PBANKA_1234200 40S ribosomal protein S24, putative, Plasmodium berghei

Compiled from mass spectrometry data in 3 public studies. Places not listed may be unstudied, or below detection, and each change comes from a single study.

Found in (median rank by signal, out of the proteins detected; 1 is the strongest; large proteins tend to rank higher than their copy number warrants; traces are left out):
• zygotes | rank 320 of 1200 (1 study)
• salivary gland (Anopheles gambiae with Plasmodium berghei) | rank 1000 of 3000 (1 study)
• schizonts | rank 870 of 1800 (1 study)

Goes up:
• Plasmodium berghei infection vs uninfected, in salivary glands of adult female Anopheles gambiae mosquitoes: quantified only in P. berghei infected (n=3)